Title: IDE (insulin-degrading enzyme), Equus caballus [ENSECAP00000009077]

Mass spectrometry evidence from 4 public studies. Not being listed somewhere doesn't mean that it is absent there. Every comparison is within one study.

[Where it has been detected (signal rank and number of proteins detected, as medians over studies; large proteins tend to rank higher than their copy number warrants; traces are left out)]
- left ventricle [rank 760 of 3600 (2 studies, 120 to 1400)]
- myofibroblasts [rank 730 of 3200 (1 study)]
- right atrium [rank 810 of 3900 (2 studies, 130 to 1500)]
- left atrium [rank 1100 of 3100 (3 studies, 140 to 1600)]
- right ventricle [rank 1600 of 4600 (1 study)]